**Protein content of Phaeocystis antarctica cultures grown across an iron and vitamin B12 matrix [1-266 of 800]**

Phaeocystis antarctica is a haptophyte alga that forms large seasonal blooms in coastal Antarctic waters, growing either as solitary cells or as colonies. Cultures of strain CCMP 1871 were grown under a range of iron and vitamin B12 (cobalamin) supplies, and their proteins were identified by label-free LC-MS/MS using the strain's translated transcriptome. This page pools all growth conditions to show which proteins dominate the cells overall. B12 matters because it is the cofactor of one form of methionine synthase (MetH). The study describes a B12-independent alternative, a MetE fusion protein, that the alga can use instead, showing that, contrary to earlier reports, P. antarctica does not require B12.

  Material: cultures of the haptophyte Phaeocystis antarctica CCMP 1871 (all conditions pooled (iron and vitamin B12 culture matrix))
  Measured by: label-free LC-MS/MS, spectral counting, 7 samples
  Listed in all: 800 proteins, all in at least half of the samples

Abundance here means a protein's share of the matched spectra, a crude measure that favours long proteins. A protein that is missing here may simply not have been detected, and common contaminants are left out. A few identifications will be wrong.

1. rbcL – Ribulose bisphosphate carboxylase large chain: 4.3%
2. atpB – ATP synthase subunit beta: 2.5%
3. PANT1444_LOCUS18605 – Actin: 2.2%
4. PANT1444_LOCUS10410 – Tr-type G domain-containing protein: 1.9%
5. PANT1444_LOCUS3371 – Tubulin beta chain: 1.8%
6. PANT1444_LOCUS10261 – Glyceraldehyde-3-phosphate dehydrogenase: 1.8%
7. PANT1444_LOCUS8548 – Uncharacterized protein: 1.7%
8. PANT1444_LOCUS16923 – Phosphoglycerate kinase: 1.6%
9. PANT1444_LOCUS20575 – ATP synthase subunit beta: 1.4%
10. atpA – ATP synthase subunit alpha: 1.3%
11. rbcS – Multifunctional fusion protein: 1.3%
12. PANT1444_LOCUS15377 – Fructose-bisphosphate aldolase: 1.3%
13. tufA – Elongation factor Tu: 1.2%
14. PANT1444_LOCUS12578 – ATP synthase subunit alpha: 1.2%
15. PANT1444_LOCUS17313 – Histone H4: 1.2%
16. PANT1444_LOCUS2762 – Histidine kinase/HSP90-like ATPase domain-containing protein: 1.1%
17. PANT1444_LOCUS10839 – Uncharacterized protein: 1.1%
18. PANT1444_LOCUS3709 – Pyruvate carboxylase: 1.1%
19. dnaK – Chaperone protein DnaK: 1%
20. PANT1444_LOCUS1157 – Tr-type G domain-containing protein: 0.95%
21. PANT1444_LOCUS19329 – Flavodoxin-like domain-containing protein: 0.93%
22. psbB – Photosystem II CP47 reaction center protein: 0.92%
23. PANT1444_LOCUS7628 – Phosphoglycerate kinase: 0.92%
24. PANT1444_LOCUS7470 – Large ribosomal subunit protein uL4 C-terminal domain-containing protein: 0.84%
25. PANT1444_LOCUS2143 – Tubulin alpha chain: 0.74%
26. PANT1444_LOCUS15742 – 40S ribosomal protein S4: 0.72%
27. PANT1444_LOCUS11596 – Sulfate adenylyltransferase: 0.68%
28. clpC – Clp protease ATP binding subunit: 0.64%
29. PANT1444_LOCUS19374 – Uncharacterized protein: 0.64%
30. PANT1444_LOCUS10262 – Glyceraldehyde-3-phosphate dehydrogenase: 0.62%
31. PANT1444_LOCUS6956 – C2 domain-containing protein: 0.61%
32. PANT1444_LOCUS8165 – AAA+ ATPase domain-containing protein: 0.59%
33. PANT1444_LOCUS20531 – Guanine nucleotide-binding protein subunit beta-like protein: 0.58%
34. atpD – ATP synthase CF1 delta subunit: 0.56%
35. PANT1444_LOCUS8170 – Vesicle-fusing ATPase: 0.56%
36. chlI – Mg-protoporphyrin IX chelatase: 0.55%
37. PANT1444_LOCUS14174 – Glycerol-3-phosphate dehydrogenase: 0.55%
38. PANT1444_LOCUS16962 – Peptidyl-prolyl cis-trans isomerase: 0.55%
39. PANT1444_LOCUS2853 – ABC transporter domain-containing protein: 0.55%
40. PANT1444_LOCUS9660 – NAD-dependent epimerase/dehydratase domain-containing protein: 0.54%
41. PANT1444_LOCUS14350 – Uncharacterized protein: 0.52%
42. PANT1444_LOCUS19068 – Plasma membrane ATPase: 0.5%
43. PANT1444_LOCUS8552 – Heat shock protein 70: 0.5%
44. PANT1444_LOCUS22103 – NAC-A/B domain-containing protein: 0.5%
45. PANT1444_LOCUS3472 – Uncharacterized protein: 0.47%
46. PANT1444_LOCUS11597 – Sulphate adenylyltransferase catalytic domain-containing protein: 0.47%
47. PANT1444_LOCUS18692 – RNA helicase: 0.46%
48. PANT1444_LOCUS20510 – Ribosomal protein L3: 0.44%
49. PANT1444_LOCUS1262 – Isocitrate dehydrogenase (NADP(+)): 0.43%
50. PANT1444_LOCUS15629 – Small ribosomal subunit protein eS1: 0.43%
51. PANT1444_LOCUS14266 – Mitochondrial outer membrane protein porin: 0.43%
52. PANT1444_LOCUS2509 – Uncharacterized protein: 0.43%
53. PANT1444_LOCUS16358 – CobN/magnesium chelatase domain-containing protein: 0.43%
54. PANT1444_LOCUS16169 – Small ribosomal subunit protein uS5: 0.42%
55. PANT1444_LOCUS10263 – Glyceraldehyde 3-phosphate dehydrogenase catalytic domain-containing protein: 0.41%
56. cbbX – CbbX: 0.4%
57. PANT1444_LOCUS7450 – Ribosomal protein L2 C-terminal domain-containing protein: 0.38%
58. PANT1444_LOCUS8027 – Calmodulin: 0.38%
59. PANT1444_LOCUS14218 – Acetyl-CoA carboxylase: 0.38%
60. groEL – Chaperonin GroEL: 0.38%
61. PANT1444_LOCUS10660 – ADP-ribosylation factor: 0.38%
62. PANT1444_LOCUS1430 – Large ribosomal subunit protein eL22: 0.37%
63. PANT1444_LOCUS2960 – RNA helicase: 0.37%
64. PANT1444_LOCUS4317 – Uncharacterized protein: 0.35%
65. PANT1444_LOCUS8040 – Pyruvate kinase: 0.35%
66. PANT1444_LOCUS11531 – Polyadenylate-binding protein: 0.35%
67. PANT1444_LOCUS19853 – ACT domain-containing protein: 0.34%
68. PANT1444_LOCUS13911 – Large ribosomal subunit protein uL6 alpha-beta domain-containing protein: 0.33%
69. PANT1444_LOCUS7827 – Ubiquitin-like domain-containing protein: 0.33%
70. psbD – Photosystem II D2 protein: 0.32%
71. PANT1444_LOCUS8845 – Large ribosomal subunit protein uL18 C-terminal eukaryotes domain-containing protein: 0.32%
72. PANT1444_LOCUS8585 – 14-3-3 domain-containing protein: 0.31%
73. PANT1444_LOCUS13721 – Large ribosomal subunit protein eL20 domain-containing protein: 0.31%
74. PANT1444_LOCUS2378 – Chlorophyll a-b binding protein, chloroplastic: 0.31%
75. PANT1444_LOCUS20574 – Heat shock protein 70: 0.3%
76. PANT1444_LOCUS8833 – Uncharacterized protein: 0.3%
77. PANT1444_LOCUS11805 – Acetohydroxy-acid reductoisomerase: 0.3%
78. psbV – Photosystem II cytochrome c550: 0.3%
79. PANT1444_LOCUS17236 – Histone H2A: 0.29%
80. PANT1444_LOCUS16944 – glycine--tRNA ligase: 0.29%
81. PANT1444_LOCUS9932 – ADP/ATP translocase: 0.28%
82. PANT1444_LOCUS3952 – 60S acidic ribosomal protein P0: 0.27%
83. PANT1444_LOCUS4976 – Large ribosomal subunit protein uL23 N-terminal domain-containing protein: 0.27%
84. PANT1444_LOCUS16460 – glutamate-1-semialdehyde 2,1-aminomutase: 0.27%
85. psbC – Photosystem II CP43 reaction center protein: 0.27%
86. PANT1444_LOCUS9812 – Phosphoglycerate dehydrogenase: 0.27%
87. PANT1444_LOCUS2142 – Tubulin/FtsZ 2-layer sandwich domain-containing protein: 0.27%
88. PANT1444_LOCUS20532 – 60S ribosomal protein L13: 0.26%
89. PANT1444_LOCUS11995 – 4-hydroxy-4-methyl-2-oxoglutarate aldolase: 0.26%
90. PANT1444_LOCUS8553 – Heat shock protein 70: 0.26%
91. PANT1444_LOCUS3469 – Phosphagen kinase C-terminal domain-containing protein: 0.26%
92. PANT1444_LOCUS19898 – CobW C-terminal domain-containing protein: 0.26%
93. PANT1444_LOCUS19389 – Chlorophyll a-b binding protein, chloroplastic: 0.25%
94. PANT1444_LOCUS15265 – Small ribosomal subunit protein uS15 N-terminal domain-containing protein: 0.24%
95. PANT1444_LOCUS19592 – Glycerol-3-phosphate dehydrogenase: 0.24%
96. PANT1444_LOCUS6921 – Ribosomal protein: 0.24%
97. PANT1444_LOCUS16980 – phosphopyruvate hydratase: 0.24%
98. PANT1444_LOCUS8361 – Uncharacterized protein: 0.23%
99. PANT1444_LOCUS21811 – Peptidyl-prolyl cis-trans isomerase: 0.23%
100. PANT1444_LOCUS13770 – Ribosomal protein L32: 0.23%
101. PANT1444_LOCUS20961 – EF-hand domain-containing protein: 0.23%
102. PANT1444_LOCUS17041 – Ribosomal protein: 0.23%
103. PANT1444_LOCUS22166 – FAD-binding FR-type domain-containing protein: 0.23%
104. atpG – ATP synthase CF0 B' subunit: 0.22%
105. PANT1444_LOCUS2850 – ABC transporter domain-containing protein: 0.22%
106. PANT1444_LOCUS8594 – ADF-H domain-containing protein: 0.21%
107. PANT1444_LOCUS3038 – Thioredoxin domain-containing protein: 0.21%
108. PANT1444_LOCUS1359 – Uncharacterized protein: 0.21%
109. PANT1444_LOCUS15376 – VCBS repeat-containing protein: 0.21%
110. PANT1444_LOCUS13713 – Ribosomal protein L19: 0.21%
111. psbA – Photosystem II protein D1: 0.2%
112. PANT1444_LOCUS8815 – Uncharacterized protein: 0.2%
113. PANT1444_LOCUS12218 – H(+)-transporting two-sector ATPase: 0.2%
114. atpF – ATP synthase CF0 B subunit: 0.2%
115. PANT1444_LOCUS13076 – Uncharacterized protein: 0.2%
116. PANT1444_LOCUS19509 – Uncharacterized protein: 0.2%
117. PANT1444_LOCUS2138 – CSD domain-containing protein: 0.19%
118. PANT1444_LOCUS8544 – Heat shock protein 70: 0.19%
119. PANT1444_LOCUS7743 – ShKT domain-containing protein: 0.18%
120. PANT1444_LOCUS7748 – Chlorophyll a-b binding protein, chloroplastic: 0.18%
121. PANT1444_LOCUS13272 – fructose-bisphosphatase: 0.18%, seen in 5 of 7
122. PANT1444_LOCUS18056 – Adenosine kinase: 0.18%
123. rps7 – Ribosomal protein S7: 0.18%
124. PANT1444_LOCUS20872 – Nop domain-containing protein: 0.18%
125. PANT1444_LOCUS18016 – KOW domain-containing protein: 0.18%
126. PANT1444_LOCUS20093 – Eukaryotic translation initiation factor 5A: 0.18%
127. PANT1444_LOCUS9675 – Elongation factor Ts: 0.17%
128. PANT1444_LOCUS3484 – Gelsolin-like domain-containing protein: 0.17%
129. rpl2 – Large ribosomal subunit protein uL2m: 0.17%
130. PANT1444_LOCUS9628 – Obg-like ATPase 1: 0.17%
131. PANT1444_LOCUS21160 – Small ribosomal subunit protein uS10 domain-containing protein: 0.17%
132. PANT1444_LOCUS11665 – Uncharacterized protein: 0.17%
133. PANT1444_LOCUS14173 – Glycerol-3-phosphate dehydrogenase: 0.17%
134. PANT1444_LOCUS21147 – Calmodulin: 0.16%
135. PANT1444_LOCUS15705 – Clathrin heavy chain: 0.16%, seen in 6 of 7
136. PANT1444_LOCUS19103 – Uncharacterized protein: 0.16%
137. PANT1444_LOCUS20519 – peptidylprolyl isomerase: 0.16%
138. PANT1444_LOCUS19259 – CCT-beta: 0.16%
139. PANT1444_LOCUS19411 – Semialdehyde dehydrogenase NAD-binding domain-containing protein: 0.16%
140. PANT1444_LOCUS21128 – Uncharacterized protein: 0.16%
141. rpl5 – Ribosomal protein L5: 0.16%
142. PANT1444_LOCUS8065 – AAA+ ATPase domain-containing protein: 0.16%
143. PANT1444_LOCUS1413 – T-complex protein 1 subunit zeta: 0.15%
144. rps5 – Small ribosomal subunit protein uS5c: 0.15%
145. PANT1444_LOCUS7623 – Histidine kinase/HSP90-like ATPase domain-containing protein: 0.15%
146. PANT1444_LOCUS19764 – Histone H3: 0.15%
147. PANT1444_LOCUS21661 – Chorismate synthase: 0.15%
148. PANT1444_LOCUS16721 – IBB domain-containing protein: 0.15%
149. PANT1444_LOCUS8057 – AAA+ ATPase domain-containing protein: 0.15%
150. PANT1444_LOCUS4137 – Translocon Sec61/SecY plug domain-containing protein: 0.14%
151. PANT1444_LOCUS17584 – aconitate hydratase: 0.14%
152. PANT1444_LOCUS21007 – Proteasome subunit alpha type: 0.14%
153. PANT1444_LOCUS11186 – Pyruvate kinase: 0.14%
154. PANT1444_LOCUS17454 – DJ-1/PfpI domain-containing protein: 0.14%
155. PANT1444_LOCUS6602 – Homoserine dehydrogenase: 0.14%
156. PANT1444_LOCUS10603 – fructose-bisphosphate aldolase: 0.14%
157. PANT1444_LOCUS4700 – Calreticulin: 0.14%
158. PANT1444_LOCUS19392 – Chlorophyll a-b binding protein, chloroplastic: 0.13%, seen in 6 of 7
159. PANT1444_LOCUS5938 – Mitochondrial carrier protein: 0.13%
160. PANT1444_LOCUS17886 – Large ribosomal subunit protein uL15/eL18 domain-containing protein: 0.13%
161. PANT1444_LOCUS8995 – ShKT domain-containing protein: 0.13%, seen in 6 of 7
162. PANT1444_LOCUS11588 – Tryptophan synthase beta chain-like PALP domain-containing protein: 0.13%
163. PANT1444_LOCUS1360 – Proteasome activator PA28 C-terminal domain-containing protein: 0.13%
164. rpl23 – Large ribosomal subunit protein uL23c: 0.13%
165. PANT1444_LOCUS13796 – PCI domain-containing protein: 0.13%
166. PANT1444_LOCUS19412 – Semialdehyde dehydrogenase dimerisation domain-containing protein: 0.13%
167. PANT1444_LOCUS15412 – serine--tRNA ligase: 0.12%
168. PANT1444_LOCUS16440 – AAA+ ATPase domain-containing protein: 0.12%
169. PANT1444_LOCUS11121 – Prohibitin: 0.12%
170. PANT1444_LOCUS11019 – Uncharacterized protein: 0.12%
171. PANT1444_LOCUS7594 – Uncharacterized protein: 0.12%
172. PANT1444_LOCUS11484 – Uncharacterized protein: 0.12%
173. PANT1444_LOCUS20508 – 60S ribosomal protein L23: 0.12%
174. PANT1444_LOCUS4087 – AMP-dependent synthetase/ligase domain-containing protein: 0.12%
175. PANT1444_LOCUS21155 – Uncharacterized protein: 0.12%, seen in 6 of 7
176. PANT1444_LOCUS11123 – Prohibitin: 0.12%
177. rps10 – Ribosomal protein S10: 0.12%
178. PANT1444_LOCUS14943 – Large ribosomal subunit protein eL24-related N-terminal domain-containing protein: 0.12%
179. PANT1444_LOCUS7744 – ShKT domain-containing protein: 0.12%
180. PANT1444_LOCUS7089 – T-complex protein 1 subunit eta: 0.12%
181. PANT1444_LOCUS49 – FAD-dependent oxidoreductase domain-containing protein 1: 0.11%
182. PANT1444_LOCUS11994 – Enoyl reductase (ER) domain-containing protein: 0.11%, seen in 6 of 7
183. PANT1444_LOCUS3404 – STI1 domain-containing protein: 0.11%
184. petA – Cytochrome f: 0.11%
185. PANT1444_LOCUS20994 – DNA sliding clamp PCNA: 0.11%
186. PANT1444_LOCUS19807 – Thioredoxin domain-containing protein: 0.11%
187. psaA – Photosystem I P700 chlorophyll a apoprotein A1: 0.11%
188. PANT1444_LOCUS14427 – Mg-protoporphyrin IX chelatase: 0.11%
189. PANT1444_LOCUS4078 – AMP-dependent synthetase/ligase domain-containing protein: 0.11%
190. PANT1444_LOCUS2998 – Calponin-homology (CH) domain-containing protein: 0.11%, seen in 6 of 7
191. PANT1444_LOCUS19668 – RRM domain-containing protein: 0.11%
192. PANT1444_LOCUS15271 – protein-synthesizing GTPase: 0.11%
193. PANT1444_LOCUS16954 – Vesicle-fusing ATPase: 0.1%
194. PANT1444_LOCUS4347 – Proteasome subunit beta: 0.1%
195. PANT1444_LOCUS16437 – Uncharacterized protein: 0.1%
196. PANT1444_LOCUS18842 – C-CAP/cofactor C-like domain-containing protein: 0.1%
197. PANT1444_LOCUS4615 – Uncharacterized protein: 0.1%
198. PANT1444_LOCUS358 – Ubiquitin-like domain-containing protein: 0.1%
199. PANT1444_LOCUS13719 – T-complex protein 1 subunit alpha: 0.1%
200. PANT1444_LOCUS8047 – ATPase AAA-type core domain-containing protein: 0.1%
201. PANT1444_LOCUS9088 – Uncharacterized protein: 0.1%
202. PANT1444_LOCUS8049 – AAA ATPase AAA+ lid domain-containing protein: 0.1%
203. PANT1444_LOCUS8584 – 14-3-3 domain-containing protein: 0.099%
204. PANT1444_LOCUS8416 – Myosin motor domain-containing protein: 0.099%
205. PANT1444_LOCUS20518 – E1 ubiquitin-activating enzyme: 0.099%
206. PANT1444_LOCUS8760 – 6-phosphogluconate dehydrogenase, decarboxylating: 0.098%
207. PANT1444_LOCUS17555 – NAD-dependent epimerase/dehydratase domain-containing protein: 0.098%
208. PANT1444_LOCUS17155 – Nucleoside diphosphate kinase: 0.097%
209. PANT1444_LOCUS3991 – Ketosynthase family 3 (KS3) domain-containing protein: 0.096%, seen in 6 of 7
210. PANT1444_LOCUS3518 – ATPase F1/V1/A1 complex alpha/beta subunit N-terminal domain-containing protein: 0.096%
211. PANT1444_LOCUS8647 – Plastid lipid-associated protein/fibrillin conserved domain-containing protein: 0.096%
212. PANT1444_LOCUS7627 – Phosphoglycerate kinase: 0.096%
213. PANT1444_LOCUS20777 – 15-cis-phytoene desaturase, chloroplastic/chromoplastic: 0.094%
214. PANT1444_LOCUS9313 – Delta-aminolevulinic acid dehydratase: 0.093%
215. PANT1444_LOCUS17475 – Rab GDP dissociation inhibitor: 0.093%
216. PANT1444_LOCUS8050 – AAA+ ATPase domain-containing protein: 0.093%
217. PANT1444_LOCUS19039 – RNA helicase: 0.093%
218. PANT1444_LOCUS8826 – Uncharacterized protein: 0.092%
219. psaB – Photosystem I P700 chlorophyll a apoprotein A2: 0.091%
220. rpl6 – Ribosomal protein L6: 0.091%
221. PANT1444_LOCUS17702 – CSD domain-containing protein: 0.091%, seen in 6 of 7
222. rps17 – Small ribosomal subunit protein uS17c: 0.09%
223. PANT1444_LOCUS6068 – 50S ribosomal protein L10: 0.09%
224. PANT1444_LOCUS14758 – 40S ribosomal protein S25: 0.089%
225. PANT1444_LOCUS12399 – diaminopimelate epimerase: 0.089%
226. PANT1444_LOCUS20830 – Uncharacterized protein: 0.088%, seen in 6 of 7
227. PANT1444_LOCUS12435 – Transketolase-like pyrimidine-binding domain-containing protein: 0.088%
228. PANT1444_LOCUS14568 – inorganic diphosphatase: 0.088%
229. PANT1444_LOCUS4085 – AMP-dependent synthetase/ligase domain-containing protein: 0.088%
230. PANT1444_LOCUS16446 – Peptidase M41 domain-containing protein: 0.087%
231. PANT1444_LOCUS13792 – Plectin/eS10 N-terminal domain-containing protein: 0.087%
232. PANT1444_LOCUS3517 – Vacuolar proton pump subunit B: 0.087%
233. PANT1444_LOCUS19258 – Clathrin/coatomer adaptor adaptin-like N-terminal domain-containing protein: 0.087%
234. PANT1444_LOCUS9086 – Nucleoside-diphosphate kinase: 0.085%
235. PANT1444_LOCUS19398 – Chloroplast light harvesting protein: 0.085%
236. PANT1444_LOCUS12415 – Uncharacterized protein: 0.084%, seen in 6 of 7
237. PANT1444_LOCUS8816 – Uncharacterized protein: 0.084%
238. PANT1444_LOCUS11708 – Thioredoxin domain-containing protein: 0.084%, seen in 6 of 7
239. PANT1444_LOCUS14113 – HTH La-type RNA-binding domain-containing protein: 0.083%
240. PANT1444_LOCUS1843 – 1-deoxy-D-xylulose-5-phosphate synthase: 0.082%
241. PANT1444_LOCUS5084 – KOW domain-containing protein: 0.082%
242. PANT1444_LOCUS6534 – Uncharacterized protein: 0.081%
243. PANT1444_LOCUS3508 – Uncharacterized protein: 0.081%
244. PANT1444_LOCUS16662 – Uncharacterized protein: 0.081%
245. PANT1444_LOCUS19508 – Uncharacterized protein: 0.081%
246. PANT1444_LOCUS16000 – RRM domain-containing protein: 0.08%
247. PANT1444_LOCUS1709 – Ribosomal protein L15: 0.08%
248. PANT1444_LOCUS17339 – Proteasome subunit beta: 0.078%
249. rpl19 – Ribosomal protein L19: 0.077%
250. PANT1444_LOCUS3199 – Proteasome subunit alpha type: 0.077%, seen in 6 of 7
251. PANT1444_LOCUS186 – 50S ribosomal protein L35: 0.077%
252. PANT1444_LOCUS7953 – coproporphyrinogen oxidase: 0.077%
253. PANT1444_LOCUS1775 – Uncharacterized protein: 0.077%
254. PANT1444_LOCUS8751 – Chloroplast light harvesting protein: 0.076%
255. PANT1444_LOCUS1676 – 40S ribosomal protein S26: 0.076%
256. PANT1444_LOCUS10887 – Glutathione transferase: 0.076%
257. PANT1444_LOCUS3421 – Elongation factor 1-gamma: 0.075%
258. PANT1444_LOCUS14182 – UDP-galactopyranose mutase C-terminal domain-containing protein: 0.075%
259. rps11 – Small ribosomal subunit protein uS11c: 0.074%
260. PANT1444_LOCUS13481 – ATP-dependent Clp protease proteolytic subunit: 0.074%
261. PANT1444_LOCUS18925 – Lactate/malate dehydrogenase C-terminal domain-containing protein: 0.074%
262. PANT1444_LOCUS14298 – Nucleolar protein 56: 0.074%
263. PANT1444_LOCUS937 – Serine hydroxymethyltransferase: 0.073%
264. rps4 – Ribosomal protein S4: 0.073%
265. PANT1444_LOCUS6584 – Calponin-homology (CH) domain-containing protein: 0.072%, seen in 6 of 7
266. rpl22 – Large ribosomal subunit protein uL22c: 0.072%

The large subunit of RuBisCO leads the list, and several other plastid-encoded proteins rank high, including ATP synthase alpha and beta, elongation factor Tu, the photosystem II CP47 protein, ClpC and the magnesium chelatase subunit ChlI. Nuclear-encoded core proteins follow closely: actin, tubulins, glyceraldehyde-3-phosphate dehydrogenase, phosphoglycerate kinase, fructose-bisphosphate aldolase and ribosomal proteins. Values are each protein's share of the spectra counted, not absolute amounts. Because the pool spans iron-limited and iron-replete cultures, proteins that respond to iron status may rank differently in any single condition.